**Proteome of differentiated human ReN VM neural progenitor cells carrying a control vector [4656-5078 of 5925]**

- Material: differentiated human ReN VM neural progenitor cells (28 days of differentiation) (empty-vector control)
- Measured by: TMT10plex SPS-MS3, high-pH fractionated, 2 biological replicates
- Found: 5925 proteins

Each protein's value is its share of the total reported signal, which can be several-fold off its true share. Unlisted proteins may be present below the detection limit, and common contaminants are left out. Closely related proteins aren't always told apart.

- RBM27; 14 ppm
- DLG5; 14 ppm
- MDC1; 14 ppm
- CREB1; 14 ppm
- ALG13; 14 ppm
- TLK1; 14 ppm
- SFSWAP; 14 ppm
- TNIK; 14 ppm
- AAGAB; 14 ppm
- GGT7; 14 ppm
- FRMD8; 14 ppm
- ZHX2; 14 ppm
- BLOC1S1; 14 ppm
- EIF4EBP2; 14 ppm
- GAN; 14 ppm
- COL4A2; 14 ppm
- SLC6A8; 13 ppm
- KIAA1671; 13 ppm
- RAPGEF1; 13 ppm
- MPHOSPH6; 13 ppm
- UBP1; 13 ppm
- TRIM26; 13 ppm
- POLE4; 13 ppm
- PCBP4; 13 ppm
- AEBP1; 13 ppm
- PIGO; 13 ppm
- GTF2H2; 13 ppm
- GFM2; 13 ppm
- PPP4R3B; 13 ppm
- EVL; 13 ppm
- UXT; 13 ppm
- PBX1; 13 ppm
- LAMA1; 13 ppm
- UNC13B; 13 ppm
- DDX28; 13 ppm
- TRIM3; 13 ppm
- ZC3H11A; 13 ppm
- MPG; 13 ppm
- AKAP13; 13 ppm
- FBXO3; 13 ppm
- SCAF8; 13 ppm
- PPFIBP1; 13 ppm
- CEP131; 13 ppm
- ITFG2; 13 ppm
- EYA4; 13 ppm
- MLF2; 13 ppm
- POLR3C; 13 ppm
- NUFIP2; 13 ppm
- RFX4; 13 ppm
- TES; 13 ppm
- CNOT9; 13 ppm
- LRRC1; 13 ppm
- ATP11B; 13 ppm
- GEMIN2; 13 ppm
- PTBP2; 13 ppm
- CPNE4; 13 ppm
- FAM120B; 13 ppm
- APBA1; 13 ppm
- BAG1; 13 ppm
- TANGO6; 13 ppm
- TMEM208; 13 ppm
- ZSCAN18; 13 ppm
- TBPL1; 13 ppm
- ACVR2A; 13 ppm
- ARHGAP21; 13 ppm
- ZNHIT2; 13 ppm
- KANK1; 13 ppm
- RBCK1; 13 ppm
- SELENOO; 13 ppm
- VPS37C; 13 ppm
- ADGRL2; 13 ppm
- NABP2; 13 ppm
- TRIM32; 13 ppm
- CDK13; 13 ppm
- AZGP1; 13 ppm
- SUMF1; 13 ppm
- DYNC2I2; 13 ppm
- ITM2C; 13 ppm
- WDR7; 13 ppm
- ANKRD13A; 13 ppm
- FAIM; 13 ppm
- YIPF1; 13 ppm
- TMA16; 13 ppm
- UIMC1; 13 ppm
- STK11; 13 ppm
- PECR; 13 ppm
- PCYT1B; 13 ppm
- ECD; 13 ppm
- LIX1L; 13 ppm
- POLDIP3; 13 ppm
- MADD; 13 ppm
- PNISR; 13 ppm
- PPP1R14C; 13 ppm
- RPF2; 13 ppm
- IGSF3; 13 ppm
- EAPP; 13 ppm
- COIL; 13 ppm
- MED4; 13 ppm
- FARS2; 13 ppm
- STX6; 13 ppm
- YY1; 13 ppm
- MID1; 13 ppm
- UPP1; 13 ppm
- MED13; 13 ppm
- RNF14; 13 ppm
- CMIP; 13 ppm
- WDR36; 13 ppm
- PXDN; 13 ppm
- APC; 13 ppm
- MYCBP2; 13 ppm
- FBXW11; 13 ppm
- RIPOR1; 13 ppm
- ING3; 13 ppm
- CA14; 13 ppm
- NOSIP; 13 ppm
- NDEL1; 13 ppm
- GNE; 13 ppm
- FGD1; 13 ppm
- SOX5; 13 ppm
- DNAJC16; 12 ppm
- KIAA1143; 12 ppm
- BBS9; 12 ppm
- TRAK1; 12 ppm
- RTKN; 12 ppm
- STAT5A; 12 ppm
- PCIF1; 12 ppm
- TMTC2; 12 ppm
- USP34; 12 ppm
- CHD2; 12 ppm
- FLCN; 12 ppm
- EML2; 12 ppm
- NFYC; 12 ppm
- PSME3IP1; 12 ppm
- ROBO2; 12 ppm
- CRNKL1; 12 ppm
- NMNAT1; 12 ppm
- RPL7L1; 12 ppm
- FUT11; 12 ppm
- SRSF9; 12 ppm
- MB21D2; 12 ppm
- CSNK1A1; 12 ppm
- POLR2G; 12 ppm
- MED14; 12 ppm
- PEX12; 12 ppm
- PIGX; 12 ppm
- BRD3; 12 ppm
- PAK1; 12 ppm
- DTX3L; 12 ppm
- ARHGEF10L; 12 ppm
- MAPK11; 12 ppm
- SMAD5; 12 ppm
- NEFM; 12 ppm
- MBOAT2; 12 ppm
- HMGCR; 12 ppm
- DUSP12; 12 ppm
- SH2B1; 12 ppm
- APBA2; 12 ppm
- PPP6R2; 12 ppm
- ABRAXAS1; 12 ppm
- MAPK9; 12 ppm
- ZKSCAN1; 12 ppm
- TMCO3; 12 ppm
- CCDC97; 12 ppm
- MAP2K5; 12 ppm
- RNASEL; 12 ppm
- RING1; 12 ppm
- NDE1; 12 ppm
- AFF4; 12 ppm
- TERF2; 12 ppm
- SRFBP1; 12 ppm
- RBM5; 12 ppm
- COA1; 12 ppm
- TNRC6B; 12 ppm
- LRATD2; 12 ppm
- MTARC2; 12 ppm
- EXOC6; 12 ppm
- HECTD1; 12 ppm
- MARK1; 12 ppm
- MED12; 12 ppm
- GPKOW; 12 ppm
- ZFYVE26; 12 ppm
- KAZN; 12 ppm
- CEP68; 12 ppm
- ARHGAP31; 12 ppm
- EBF3; 12 ppm
- ANKRD16; 12 ppm
- ANKIB1; 12 ppm
- CD2AP; 12 ppm
- WDR6; 12 ppm
- HDAC8; 12 ppm
- MTRR; 12 ppm
- CTU1; 12 ppm
- SOX21; 12 ppm
- MAPKAPK3; 12 ppm
- OXNAD1; 12 ppm
- IGFBP7; 12 ppm
- CENPV; 12 ppm
- MED1; 12 ppm
- EFCC1; 12 ppm
- MAPKAPK2; 12 ppm
- KCTD10; 12 ppm
- TLE4; 12 ppm
- MRRF; 12 ppm
- GPS2; 12 ppm
- UGGT2; 12 ppm
- SLC12A7; 12 ppm
- INTS6; 12 ppm
- MAN1C1; 12 ppm
- GULP1; 12 ppm
- AVEN; 12 ppm
- GORASP1; 11 ppm
- POLR1D; 11 ppm
- THOC5; 11 ppm
- HLCS; 11 ppm
- GOLGA1; 11 ppm
- CNTN1; 11 ppm
- FAR1; 11 ppm
- CTTNBP2NL; 11 ppm
- NEDD4; 11 ppm
- MYOF; 11 ppm
- PTPN13; 11 ppm
- ARHGAP18; 11 ppm
- NACC2; 11 ppm
- POMT1; 11 ppm
- CHM; 11 ppm
- POLR1E; 11 ppm
- PDLIM1; 11 ppm
- PVR; 11 ppm
- STX1A; 11 ppm
- ABHD17C; 11 ppm
- LIG3; 11 ppm
- DSP; 11 ppm
- EXOSC6; 11 ppm
- HGSNAT; 11 ppm
- ALKBH5; 11 ppm
- NEU1; 11 ppm
- HSPA6; 11 ppm
- SNX15; 11 ppm
- MED23; 11 ppm
- PHKG2; 11 ppm
- RNF167; 11 ppm
- HERC2; 11 ppm
- PLD2; 11 ppm
- ZNF445; 11 ppm
- TXNDC15; 11 ppm
- SMG6; 11 ppm
- CROCC; 11 ppm
- NT5DC1; 11 ppm
- SLC35C2; 11 ppm
- SOX8; 11 ppm
- CDK12; 11 ppm
- PPFIA2; 11 ppm
- AP1S1; 11 ppm
- MRPL33; 11 ppm
- SEZ6L; 11 ppm
- BLMH; 11 ppm
- RCOR3; 11 ppm
- MEGF8; 11 ppm
- OGFOD2; 11 ppm
- PODXL2; 11 ppm
- DAXX; 11 ppm
- IRAK1; 11 ppm
- ZNF830; 11 ppm
- UTP20; 11 ppm
- KCT2; 11 ppm
- NUDT16L1; 11 ppm
- HECTD4; 11 ppm
- HUS1; 11 ppm
- DDHD2; 11 ppm
- MGAT5; 11 ppm
- HIKESHI; 11 ppm
- E2F4; 11 ppm
- SIN3B; 11 ppm
- DPH7; 11 ppm
- CYP26B1; 11 ppm
- CKS1B; 11 ppm
- PDGFRA; 11 ppm
- PMS2; 11 ppm
- TARS3; 11 ppm
- CNOT8; 11 ppm
- PRNP; 11 ppm
- GOLPH3L; 11 ppm
- MAVS; 11 ppm
- ARHGEF4; 11 ppm
- INTS2; 11 ppm
- TANC2; 11 ppm
- GMEB2; 11 ppm
- TBC1D4; 11 ppm
- NT5C3B; 11 ppm
- UNG; 11 ppm
- SOX1; 11 ppm
- FBXW8; 11 ppm
- MRTFB; 11 ppm
- REEP4; 11 ppm
- JUP; 11 ppm
- GLRX; 11 ppm
- HLA-DRB1; 10 ppm
- ZC3HAV1L; 10 ppm
- RHPN2; 10 ppm
- LRRC4C; 10 ppm
- SLC7A11; 10 ppm
- FARP2; 10 ppm
- KRR1; 10 ppm
- ANKRD28; 10 ppm
- ARHGEF11; 10 ppm
- GNA12; 10 ppm
- NCAPH; 10 ppm
- SAMD4B; 10 ppm
- GPATCH11; 10 ppm
- TMCC3; 10 ppm
- HYCC1; 10 ppm
- NEK1; 10 ppm
- GCA; 10 ppm
- SH3KBP1; 10 ppm
- SETD1A; 10 ppm
- DSN1; 10 ppm
- DHX32; 10 ppm
- MTMR14; 10 ppm
- MEAK7; 10 ppm
- BCAR3; 10 ppm
- SMG9; 10 ppm
- TMCO6; 10 ppm
- IDUA; 10 ppm
- CINP; 10 ppm
- POMK; 10 ppm
- RBPJ; 10 ppm
- WWP2; 10 ppm
- INTS15; 10 ppm
- HERC1; 10 ppm
- LMBRD2; 10 ppm
- LENG8; 10 ppm
- ATXN3; 10 ppm
- NBEA; 10 ppm
- SLC4A1AP; 10 ppm
- ASAP1; 10 ppm
- KMT2B; 10 ppm
- SEC61A2; 10 ppm
- CACHD1; 10 ppm
- C3orf38; 10 ppm
- NOL6; 10 ppm
- ENTR1; 10 ppm
- PEX2; 10 ppm
- CDK16; 10 ppm
- PPIP5K2; 10 ppm
- NEFH; 10 ppm
- CHMP7; 10 ppm
- POLG; 10 ppm
- H2BC11; 10 ppm
- DPF1; 10 ppm
- HAUS7; 10 ppm
- STAU1; 10 ppm
- RINT1; 10 ppm
- TAX1BP1; 10 ppm
- NPTXR; 10 ppm
- RSF1; 10 ppm
- FUCA1; 10 ppm
- BMPR1B; 10 ppm
- SEZ6; 10 ppm
- RNF41; 10 ppm
- SLC2A10; 10 ppm
- GRIK3; 9.9 ppm
- PIK3C2B; 9.9 ppm
- CDK2AP1; 9.9 ppm
- TYK2; 9.9 ppm
- SYNJ2; 9.9 ppm
- PACS2; 9.9 ppm
- FYCO1; 9.9 ppm
- MTG1; 9.9 ppm
- PWWP3A; 9.8 ppm
- ANAPC5; 9.8 ppm
- ANKRD46; 9.8 ppm
- FBXL2; 9.8 ppm
- BRMS1L; 9.8 ppm
- DHPS; 9.8 ppm
- RCCD1; 9.8 ppm
- LPP; 9.8 ppm
- ZNF318; 9.8 ppm
- UBL3; 9.8 ppm
- DDB2; 9.8 ppm
- USP13; 9.8 ppm
- IRF2BP2; 9.8 ppm
- MICALL1; 9.8 ppm
- PIH1D1; 9.7 ppm
- TRAFD1; 9.7 ppm
- MTERF3; 9.7 ppm
- LRP1B; 9.7 ppm
- NAA20; 9.7 ppm
- AKR1C1; 9.7 ppm
- KIAA0930; 9.7 ppm
- STK3; 9.7 ppm
- CCDC88C; 9.7 ppm
- WDR47; 9.6 ppm
- RBL2; 9.6 ppm
- CNOT11; 9.6 ppm
- TRMT61A; 9.6 ppm
- DOCK6; 9.6 ppm
- IGSF8; 9.6 ppm
- ACAD10; 9.6 ppm
- CDC27; 9.6 ppm
- NAA16; 9.6 ppm
- RB1CC1; 9.6 ppm
- UBR3; 9.5 ppm
- NIPBL; 9.5 ppm
- PDCD2L; 9.5 ppm
- SERINC1; 9.5 ppm
- TRIM21; 9.5 ppm
- MGAT1; 9.5 ppm
- LDB1; 9.4 ppm
- ALKBH4; 9.4 ppm
- RAB38; 9.4 ppm
- SYNRG; 9.4 ppm
- PIP4P2; 9.4 ppm
- UNC119; 9.4 ppm
- NFKBIB; 9.4 ppm
- RMC1; 9.4 ppm
- PAXIP1; 9.4 ppm
- RASA4B; 9.4 ppm
- FZD2; 9.4 ppm
- TBC1D16; 9.4 ppm
- IK; 9.4 ppm
- GSE1; 9.4 ppm
- DHX8; 9.4 ppm
- MZT2B; 9.4 ppm